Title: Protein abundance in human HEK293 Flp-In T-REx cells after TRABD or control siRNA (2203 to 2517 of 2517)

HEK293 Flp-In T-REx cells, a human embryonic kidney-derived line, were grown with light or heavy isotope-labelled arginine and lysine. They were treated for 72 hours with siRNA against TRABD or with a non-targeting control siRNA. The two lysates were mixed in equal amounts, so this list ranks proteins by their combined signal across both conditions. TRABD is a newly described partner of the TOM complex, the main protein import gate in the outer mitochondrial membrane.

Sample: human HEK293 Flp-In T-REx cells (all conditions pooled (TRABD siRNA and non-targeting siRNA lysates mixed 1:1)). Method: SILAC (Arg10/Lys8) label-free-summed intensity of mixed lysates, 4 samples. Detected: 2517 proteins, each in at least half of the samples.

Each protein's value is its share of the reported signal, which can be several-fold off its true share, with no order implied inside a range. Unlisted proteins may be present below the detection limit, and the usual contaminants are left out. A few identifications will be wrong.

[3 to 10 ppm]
• ABRAXAS2
• ACACA
• ACBD5
• ACBD7
• ACTR10
• AGFG1
• AK6
• ALDH4A1
• APOO
• APP
• APPL1
• ARFGAP2
• ARHGEF1
• ARL8B/ARL8A
• ATP6V1D
• ATP6V1E1/ATP6V1E2
• ATP6V1F
• BABAM1
• BAZ1A
• C1orf52
• C5orf22
• CASP3
• CCDC86
• CCNK
• CD276
• CDC16
• CDC34
• CDIPT
• CDK5
• CDK5RAP3
• CDK6
• CHAC2
• CHAMP1
• CHID1
• CLCC1
• CNN2
• CNOT3
• CNOT7
• COA3
• CTBP1
• DBR1
• DCAF13
• DCAKD
• DCPS
• DHPS
• DICER1
• DIDO1
• DNAAF5
• DNAJC1
• DNAJC21
• DNAJC3
• DPP9
• DPY30
• DSG2
• EDC3
• EGLN1
• ELOA
• EMC3
• EMC6
• EPB41
• EPS15
• ERLIN1
• ESPL1
• ESYT2
• FAM120A
• FBXO17
• FCHO2
• FECH
• FHL2
• FXR1
• GABPA
• GALM
• GAN
• GEMIN4
• GMDS
• GOLIM4
• GOPC
• GPATCH4
• GPHN
• GRN
• GSTP1
• GTF3C1
• HACL1
• HELLS
• HIBCH
• HLCS
• HMGN5
• HSDL2
• INF2
• INTS3
• IQGAP2
• IRF2BP2
• JUN
• KIF13B
• KIF1A
• KYAT3
• LAMC1
• LLPH
• LNPEP
• LSM4
• LSR
• LSS
• MAGED2
• MAN2B1
• MAP2K3
• MINPP1
• MORF4L2
• MPC2
• MRPL11
• MRPL16
• MRPL24
• MRPS5
• MRPS9
• MSH3
• MTCH1
• MTOR
• MYEF2
• NCOA5
• NDC1
• NDUFA2
• NIT2
• NOM1
• NUCB1
• NUDCD1
• NUP54
• NUSAP1
• NXN
• OPA1
• PAK4
• PANK4
• PAPSS1
• PDLIM7
• PELO
• PFN2
• PIGT
• PKN2
• PLOD2
• POGZ
• POLA1
• POLD3
• POLR2I
• POLR2L
• POLR3A
• PPM1F
• PPP1R14C
• PPP3R1
• PPP4R3A
• PPP6R1
• PRKAA1/PRKAA2
• PRKCA
• PRPSAP1
• PSME3IP1
• PTPN9
• PVR
• RAB13
• RAB1A
• RAB3GAP2
• RAP2C/RAP2B/RAP2A
• RBBP5
• RCOR1/RCOR3
• RING1
• RIOX2
• RNASEH2B
• RNF20
• RPP30
• RPRD1A
• SDF4
• SEPTIN8
• SHKBP1
• SIN3A
• SKIC3
• SKP2
• SLC29A1
• SLC35A4
• SLC38A2
• SLC6A8
• SLC7A1
• SLK
• SMAP
• SMG9
• SNX5
• SORT1
• SPRYD4
• SRA1
• SRP54
• STARD9
• STK24
• SUCLG2
• SURF6
• TAF10
• TIA1
• TMA7/TMA7B
• TMED2
• TMEM11
• TMEM70
• TNFRSF10B
• TOR1AIP2
• TP53BP1
• TRAFD1
• TRAPPC3
• TRIP12
• TRIP6
• TRMT1L
• TRMT6
• TRNT1
• TTK
• UBA6
• UBE2G2
• UBL5
• UBR5
• UQCRH
• USP16
• UTP18
• VAMP7
• WDR46
• WNK1
• YLPM1
• ZC3H14
• ZC3H18
• ZCCHC3
• ZFAND5
• ZFPL1
• ZFYVE16
• ZNF598
• ZPR1

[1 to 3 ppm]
• ABCF3
• ADI1
• ANAPC7
• ARAF
• ARAP2/TMPRSS11D
• ARHGAP17
• ARHGEF7
• ASCC3
• ASPSCR1
• ATXN2
• ATXN7L3B
• AURKA
• BCL2L13
• CENPV
• CHAF1A
• CIRBP
• CNOT11
• CSRP1
• CTSA
• DBNL
• DHX16
• DNAJB12
• DR1
• EHD1
• EMC4
• FAH
• FMR1
• GAA
• GLYR1
• GOLGB1
• GTF3C4
• GTSE1
• INCENP
• LACTB2
• LEMD2
• LGALSL
• LRRFIP1
• MAP7
• NEDD4L
• NPC1
• OGFR
• OTUD6B
• PALS2
• PAWR
• PNPO
• PPP1R8
• PPP2R5E
• PUM1
• RBPJ
• SATB2/MAPRE3
• SCAF8
• SETD3
• TBC1D24
• THOC7
• TOMM7
• TTI1
• TYMP
• UBAP2
• URB1
• USP19
• VPS45
• WDR70
• WDR74
• WLS

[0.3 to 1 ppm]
• AKAP1
• ANKHD1
• CNOT10
• DHX37
• EFNB2
• GEMIN2
• GIGYF2
• GINS1
• GSK3B
• HMGN3
• LPP
• LUZP1
• MKI67
• NAPG
• OCLN
• PITPNA
• POLR1B
• RABGAP1
• TIPIN
• TRRAP
• UPF3B
• USP24
• WDR62
• YPEL5

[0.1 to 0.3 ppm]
• STEEP1
• TNRC6A